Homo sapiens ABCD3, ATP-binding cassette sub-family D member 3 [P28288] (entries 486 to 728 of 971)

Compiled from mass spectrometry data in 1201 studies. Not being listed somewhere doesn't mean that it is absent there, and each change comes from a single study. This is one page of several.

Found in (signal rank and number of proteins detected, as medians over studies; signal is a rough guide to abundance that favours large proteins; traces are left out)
- prostate tumor orthograft (Homo sapiens with Mus musculus)	no. 1500 of 3000 (1 study)
- UM-UC-3 cells	no. 1800 of 4100 (2 studies, 1400 to 2200)
- Purkinje cells	no. 1600 of 3400 (1 study)
- CA1 region of hippocampus	no. 2000 of 5300 (1 study)
- HGEK-16 gingival keratinocytes (Homo sapiens with Aggregatibacter aphrophilus)	no. 1600 of 3300 (1 study)
- exocrine pancreas parenchyma	no. 2200 of 5900 (1 study)
- synovial fibroblasts	no. 2200 of 6000 (1 study)
- PeTa cells	no. 1700 of 3700 (1 study)
- HFF-1 cells	no. 1900 of 4700 (4 studies, 990 to 2100)
- endothelial cells	no. 1900 of 4300 (1 study)
- iPSC-derived neurons	no. 2300 of 6900 (5 studies, 1900 to 3600)
- heart	no. 1800 of 4200 (3 studies, 1800 to 2000)
- BE(2)-C cells	no. 2400 of 7400 (1 study)
- medulloblastoma	no. 2500 of 7700 (2 studies, 2400 to 2600)
- lung tumor	no. 2000 of 4700 (5 studies, 1100 to 2500)
- AGS cells	no. 2100 of 5300 (3 studies, 1100 to 2900)
- kidney organoids	no. 1900 of 4200 (1 study)
- HEK293A cells	no. 1900 of 4400 (1 study)
- urinary bladder	no. 1900 of 4600 (1 study)
- pancreatic stroma	no. 1300 of 2000 (1 study)
- Patu-T cells	no. 1500 of 2800 (1 study)
- PLB-985 cells	no. 2200 of 5900 (1 study)
- HGEK-16 gingival keratinocytes	no. 1600 of 3100 (1 study)
- SU-DIPGXIII cells	no. 1500 of 2600 (1 study)
- myocardium	no. 2200 of 6000 (1 study)
- SD-1 cells	no. 2200 of 5700 (1 study)
- PL45 cells	no. 1400 of 2500 (1 study)
- patient-derived glioblastoma cells	no. 1900 of 4100 (1 study)
- embryonic stem cells	no. 2500 of 7200 (5 studies, 1600 to 3200)
- hippocampus	no. 2000 of 4800 (3 studies, 2000 to 2500)
- tonsil	no. 2100 of 5000 (1 study)
- medulloblastoma tumor	no. 2600 of 8300 (1 study)
- triple-negative breast cancer cells	no. 1400 of 2300 (1 study)
- SK-N-BE(2) cells (Homo sapiens with Human alphaherpesvirus 3)	no. 2200 of 5600 (1 study)
- T cells	no. 1900 of 4000 (5 studies, 1200 to 3000)
- Ewing sarcoma xenograft tumors (Homo sapiens with Mus musculus)	no. 2200 of 5600 (1 study)
- alveolar type 2 epithelial cells	no. 1500 of 2600 (1 study)
- UPMD2 cells	no. 1700 of 3200 (1 study)
- SW1990 cells	no. 2500 of 7000 (1 study)
- adipocytes	no. 1800 of 3700 (2 studies, 790 to 2800)
- A549-ACE2 cells (Homo sapiens with Severe acute respiratory syndrome-related coronavirus)	no. 2200 of 5700 (1 study)
- MKN cells	no. 1400 of 2200 (1 study)
- CuFi-5 cells	no. 1800 of 3700 (1 study)
- A375 cells	no. 2300 of 5900 (10 studies, middle half 2000 to 3100)
- peripheral blood mononuclear cells	no. 2400 of 6300 (3 studies, 2300 to 3100)
- NB4 cells	no. 2100 of 4900 (2 studies, 1900 to 2300)
- pelvis bone marrow	no. 2200 of 5500 (1 study)
- DU145 cells	no. 2400 of 6200 (2 studies, 2300 to 2400)
- myospheres	no. 1500 of 2500 (1 study)
- H460 cells	no. 2100 of 4800 (2 studies, 1600 to 2500)
- HGEK-16 gingival keratinocytes (Homo sapiens with Aggregatibacter actinomycetemcomitans)	no. 1700 of 3300 (1 study)
- monocyte-derived mature dendritic cells (Homo sapiens with Human alphaherpesvirus 2)	no. 1900 of 3900 (1 study)
- UT-7 cells	no. 2300 of 5900 (1 study)
- SET-2 cells	no. 2300 of 5900 (1 study)
- Panc 10.05 cells	no. 2200 of 5500 (1 study)
- monocyte-derived mature dendritic cells (Homo sapiens with Human alphaherpesvirus 1)	no. 1900 of 3900 (1 study)
- Ramos cells	no. 2300 of 5500 (4 studies, 1900 to 3000)
- hTERT-BJ-5ta fibroblasts	no. 1500 of 2300 (1 study)
- cerebral cortex	no. 2200 of 5500 (5 studies, 1800 to 4000)
- A431/CCKBR cells	no. 1800 of 3500 (1 study)
- olfactory bulb	no. 1800 of 3300 (1 study)
- ES-2 cells	no. 2100 of 4800 (1 study)
- NCI-H292 cells	no. 1400 of 2000 (1 study)
- iPSC-derived podocytes	no. 1800 of 3400 (1 study)
- Merkel cell carcinoma xenograft tumor (Homo sapiens with Mus musculus)	no. 3200 of 11000 (1 study)
- HGEK-16 gingival keratinocytes (Homo sapiens with Aggregatibacter aphrophilus with Aggregatibacter actinomycetemcomitans)	no. 1800 of 3300 (1 study)
- perirhinal cortex	no. 2100 of 4900 (1 study)
- CD34+ bone marrow cells	no. 2000 of 4100 (1 study)
- LN-18 cells	no. 1500 of 2300 (1 study)
- CD4+ CAR-T cells	no. 2200 of 5100 (1 study)
- breast	no. 2500 of 6600 (2 studies, 2100 to 2900)
- skin	no. 1900 of 3700 (5 studies, 1200 to 2600)
- double-positive cells	no. 2300 of 5800 (1 study)
- melanoma	no. 2600 of 7300 (3 studies, 1300 to 4400)
- stem cell-derived islets	no. 2100 of 4700 (1 study)
- ACHN cells	no. 1800 of 3400 (1 study)
- dermal lymphatic endothelial cells	no. 2100 of 4600 (1 study)
- trophectoderm-like cells	no. 2900 of 8600 (1 study)
- HK-2 cells	no. 2100 of 4600 (2 studies, 1400 to 2800)
- OCI-AML5 cells	no. 2400 of 5900 (1 study)
- 3D bone model	no. 1800 of 3300 (1 study)
- AML cells	no. 2400 of 5800 (4 studies, 1600 to 4500)
- iPSC-derived microglia	no. 2600 of 6700 (2 studies, 2100 to 3100)
- mature monocyte-derived dendritic cells (Homo sapiens with human herpesvirus 2)	no. 1900 of 3800 (1 study)
- NIH:OVCAR-3 cells	no. 2200 of 4900 (1 study)
- SIG-M5 cells	no. 2400 of 5800 (1 study)
- Ewing sarcoma cells	no. 2700 of 7300 (1 study)
- oral squamous cell carcinoma	no. 2100 of 4600 (1 study)
- olfactory neuroepithelial cells	no. 1700 of 2900 (1 study)
- NCI-H1650 cells	no. 1800 of 3300 (1 study)
- stem cell-derived cardiomyocyte aggregates	no. 2000 of 4000 (1 study)
- trigeminal ganglion	no. 1500 of 2300 (1 study)
- thyroid	no. 1500 of 2200 (1 study)
- meninges	no. 1800 of 3100 (1 study)
- substantia nigra	no. 2300 of 5200 (1 study)
- foreskin fibroblasts	no. 1800 of 3000 (3 studies, 1000 to 1900)
- bronchoalveolar lavage fluid	no. 2200 of 4600 (1 study)
- OCI-AML3 cells	no. 2100 of 4300 (3 studies, 1600 to 2500)
- THP-1 macrophages (Homo sapiens with Vaccinia virus)	no. 2700 of 7200 (1 study)
- cerebellum	no. 1900 of 3300 (3 studies, 1900 to 2300)
- brain microvascular endothelial cells	no. 2300 of 4900 (5 studies, 2000 to 2900)
- SCC61 cells	no. 1900 of 3300 (1 study)
- NBL-S cells	no. 2000 of 3900 (1 study)
- pluripotent stem cells	no. 2500 of 5600 (1 study)
- H226 cells	no. 1800 of 3100 (1 study)
- microglia	no. 2800 of 7200 (1 study)
- H1299 cells	no. 2800 of 7300 (3 studies, 130 to 3300)
- monocyte-derived mature dendritic cells	no. 2000 of 3900 (1 study)
- entorhinal cortex	no. 2300 of 4800 (1 study)
- MV4-11 cells	no. 2600 of 6300 (6 studies, 1900 to 3000)
- cultured adipocytes	no. 2600 of 6000 (1 study)
- stem cell-derived cerebral organoids	no. 2500 of 5600 (1 study)
- premotor cortex	no. 2000 of 3700 (1 study)
- adrenal medulla	no. 1600 of 2400 (1 study)
- UPMM2 cells	no. 1800 of 3000 (1 study)
- BT12 cells	no. 1600 of 2400 (1 study)
- RS4;11 cells	no. 2600 of 5800 (1 study)
- iPSC-derived macrophages	no. 2400 of 5300 (3 studies, 2100 to 3200)
- SK-N-SH cells	no. 1900 of 3300 (1 study)
- luminal progenitor cells	no. 2600 of 5800 (1 study)
- right atrial appendage	no. 2100 of 3900 (1 study)
- Caki-1 cells	no. 1800 of 2800 (2 studies, 1200 to 2300)
- SeAx cells	no. 2000 of 3500 (1 study)
- thyroid gland	no. 2200 of 4100 (2 studies, 2100 to 2300)
- cardiac organoids	no. 2400 of 5200 (2 studies, 1700 to 3200)
- intermediate monocytes	no. 2200 of 4100 (1 study)
- adipose-derived stem cells	no. 1900 of 3100 (1 study)
- neurons	no. 2600 of 5800 (1 study)
- THP-1 cells (Homo sapiens with Mycobacterium marinum)	no. 1900 of 3100 (1 study)
- macrophages	no. 2100 of 3600 (2 studies, 1900 to 2200)
- brainstem	no. 2200 of 4000 (1 study)
- bone marrow plasma cells	no. 2400 of 4900 (2 studies, 2200 to 2600)
- epithelial cells	no. 1800 of 2900 (1 study)
- OMM2.5 cells	no. 2000 of 3400 (1 study)
- SEM cells	no. 3100 of 8100 (1 study)
- HLE-B3 cells	no. 2400 of 4600 (1 study)
- neutrophils	no. 1900 of 2900 (2 studies)
- anterior lens capsule	no. 2600 of 5500 (1 study)
- bone marrow mesenchymal progenitor cells	no. 2000 of 3500 (1 study)
- 143B cells	no. 2300 of 4500 (1 study)
- iris	no. 1800 of 2800 (1 study)
- olfactory mucosa	no. 2000 of 3300 (1 study)
- HT-1080 cells	no. 2500 of 5000 (5 studies, 1400 to 3200)
- WI-38 cells	no. 1800 of 2500 (1 study)
- cortical plate	no. 1800 of 2600 (1 study)
- rectal cancer	no. 2200 of 4000 (1 study)
- RD cells (Homo sapiens with Enterovirus A71)	no. 1800 of 2600 (1 study)
- mature monocyte-derived dendritic cells	no. 2200 of 3800 (1 study)
- vertebra	no. 2700 of 5700 (1 study)
- mature monocyte-derived dendritic cells (Homo sapiens with human herpesvirus 1)	no. 2200 of 3800 (1 study)
- epidermis of skin equivalent	no. 2100 of 3700 (1 study)
- naive pluripotent stem cells	no. 2300 of 4300 (1 study)
- HEL cells	no. 2600 of 5500 (1 study)
- NLF cells	no. 2100 of 3600 (1 study)
- HFF-1 cells (Homo sapiens with Monkeypox virus)	no. 2000 of 3000 (1 study)
- RCC4 cells	no. 2800 of 6300 (1 study)
- pluripotent stem cell-derived neurons	no. 2300 of 4100 (1 study)
- brain organoids (Homo sapiens with Oropouche virus)	no. 2600 of 5200 (1 study)
- skull	no. 2300 of 4200 (2 studies, 1700 to 2900)
- SK-N-SH cells (Homo sapiens with West Nile virus)	no. 2000 of 3200 (1 study)
- SQ20B cells	no. 2000 of 3200 (1 study)
- CHME3 cells	no. 2200 of 3800 (1 study)
- MM.1S cells	no. 2900 of 6400 (6 studies, 2400 to 4100)
- lung adenocarcinoma cells	no. 3000 of 7100 (2 studies, 3000 to 3100)
- colorectal adenoma	no. 2600 of 5200 (2 studies, 2400 to 2800)
- thoracic aorta	no. 3000 of 6800 (1 study)
- SK-N-SH cells (Homo sapiens with Japanese encephalitis virus)	no. 2100 of 3200 (1 study)
- brown adipocytes	no. 2000 of 3100 (1 study)
- endometrium	no. 2300 of 4000 (1 study)
- leukemic stem/progenitor cells	no. 3300 of 7800 (1 study)
- MO3.13 cells	no. 2100 of 3200 (1 study)
- frontal lobe	no. 2000 of 3000 (1 study)
- temporal cortex	no. 2600 of 4800 (2 studies, 2400 to 2800)
- 2102Ep cells	no. 2100 of 3200 (1 study)
- K562 cells	no. 3000 of 6200 (19 studies, middle half 2100 to 3300)
- pancreatic cancer cell lines	no. 2300 of 3500 (1 study)
- IMR-32 cells	no. 2200 of 3200 (1 study)
- RPTEC/TERT1 cells	no. 2200 of 3300 (2 studies, 1700 to 2700)
- EBC-1 cells	no. 3200 of 7100 (1 study)
- intracellular in epithelial cells (Pseudomonas aeruginosa with Homo sapiens)	no. 2500 of 4200 (1 study)
- blood neutrophils	no. 2600 of 4400 (4 studies, 160 to 3500)
- iPSC-derived cardiomyocyte differentiation culture	no. 2600 of 4400 (1 study)
- lung microvascular endothelial cells	no. 2600 of 4600 (1 study)
- SK-N-BE(2)-C cells	no. 2700 of 4700 (1 study)
- iPSC-derived midbrain dopaminergic neurons	no. 3200 of 6800 (2 studies, 2900 to 3600)
- JeKo-1 cells	no. 2900 of 5500 (1 study)
- Huh7 xenograft tumor (Homo sapiens with Mus musculus)	no. 2600 of 4400 (1 study)
- frontal cortex	no. 2400 of 3700 (3 studies, 1800 to 4800)
- BeWo b30 cells	no. 2500 of 4000 (1 study)
- BT40 cells	no. 2700 of 4600 (1 study)
- MUTZ-3 cells	no. 2600 of 4200 (1 study)
- interventricular septum	no. 3100 of 5400 (1 study)
- colon cancer cells	no. 3300 of 6100 (1 study)
- subcutaneous adipose tissue	no. 2900 of 4800 (2 studies, 1900 to 3900)
- pheochromocytoma cells	no. 2500 of 3600 (1 study)
- mobilized peripheral blood CD34+ cells	no. 3900 of 8300 (1 study)
- CD4+CCR6+ T cells	no. 3000 of 5000 (1 study)
- occipital artery	no. 2800 of 4200 (1 study)
- SK-N-SH cells (Homo sapiens with Severe acute respiratory syndrome coronavirus 2)	no. 2900 of 4600 (1 study)
- AC16 cells (Homo sapiens with Severe acute respiratory syndrome coronavirus 2)	no. 2900 of 4400 (1 study)
- CD34+ hematopoietic stem/progenitor cells	no. 3600 of 7000 (1 study)
- SK-N-BE(2) cells	no. 3500 of 6600 (2 studies, 2700 to 4400)
- 451Lu cells	no. 2700 of 4000 (1 study)
- right atrium	no. 3200 of 5200 (2 studies, 3000 to 3300)
- skeletal muscle	no. 2900 of 4400 (2 studies, 2700 to 3200)
- A375R cells	no. 3300 of 5600 (1 study)
- synovial membrane	no. 3700 of 7000 (1 study)
- left atrium	no. 3300 of 5300 (1 study)
- naive T cells	no. 3300 of 5400 (1 study)
- low-grade serous ovarian carcinoma cell lines	no. 3300 of 5500 (1 study)
- SCC13 cells	no. 3000 of 4400 (1 study)
- Burkitt lymphoma tumor	no. 3200 of 4900 (1 study)
- memory T cells	no. 3400 of 5500 (1 study)
- H9 embryonic stem cells	no. 3100 of 4600 (1 study)
- iPSC-derived dopaminergic neurons	no. 4400 of 8800 (1 study)
- iPSC-derived midbrain progenitor cells	no. 3900 of 6700 (1 study)
- dentate gyrus	no. 3400 of 4900 (1 study)
- choroid plexus organoids	no. 4000 of 6300 (1 study)
- mammary xenograft tumor (Homo sapiens with Mus musculus)	no. 4600 of 8100 (1 study)
- lymphoma cell lines	no. 5200 of 9100 (1 study)

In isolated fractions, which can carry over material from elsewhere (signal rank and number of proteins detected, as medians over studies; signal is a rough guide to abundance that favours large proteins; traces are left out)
- lung adenocarcinoma cell lines, membranes	no. 69 of 2200 (1 study)
- retinal pigment epithelium, mitochondria-enriched fraction	no. 96 of 4100 (1 study)
- SK-BR-3 cells, membranes	no. 82 of 2500 (1 study)
- PNT2 cells, membranes	no. 120 of 3000 (1 study)
- HEK293 cells, polysome fractions 9-10	no. 160 of 2900 (1 study)
- Huh7 cells, cytoplasm	no. 250 of 5700 (1 study)
- liver, microsomes	no. 210 of 3800 (1 study)
- HEK293T cells, REEP5-positive ER membrane vesicles	no. 210 of 3700 (1 study)
- liver, low-speed pellet	no. 210 of 3600 (1 study)
- Caco-2 cells, membranes	no. 190 of 2600 (1 study)
- HEK293 cells, exported nanoparticle-condensate complexes	no. 200 of 2500 (1 study)
- glioblastoma cells, mitochondria-associated membranes	no. 350 of 7500 (1 study)
- RPE1 cells, chromatin	no. 280 of 4600 (1 study)
- SHEP21N cells, membranes	no. 250 of 3200 (1 study)
- HEK293T cells, microsomes	no. 370 of 6400 (1 study)
- metastatic melanoma tissue, extracellular vesicles	no. 360 of 6000 (1 study)
- SUP-B15 cells, cell surface	no. 230 of 2300 (1 study)
- TOM-1 cells, cell surface	no. 250 of 2300 (1 study)
- HEK293T cells, mitochondria	no. 280 of 2800 (2 studies, 270 to 300)
- HEK293T cells, SEC61b-positive ER membrane vesicles	no. 230 of 1700 (1 study)
- HepG2 cells, mitochondria	no. 250 of 1700 (1 study)
- RS4;11 cells, cell surface	no. 320 of 2600 (1 study)
- HEK293 cells, mitochondria	no. 360 of 3100 (6 studies, 270 to 640)